## SLC51 subunit beta (Slc51b), Rattus norvegicus [D3ZYJ2]

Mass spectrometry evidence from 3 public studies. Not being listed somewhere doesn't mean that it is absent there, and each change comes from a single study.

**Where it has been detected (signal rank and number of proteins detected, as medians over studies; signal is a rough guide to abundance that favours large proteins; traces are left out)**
kidney tubules; rank 3300 of 5900 (1 study)

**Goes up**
colonic epithelial cells isolated from male Wistar Munich rats | bile acid diet (1% w/w, 10 days) vs control diet | 1.8× (n=5)

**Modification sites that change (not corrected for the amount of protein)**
S87 phosphorylation (D3ZYJ2): kidney of Wistar rats | cyclosporine A (3 weeks) vs saline vehicle | 3.3× higher (n=4)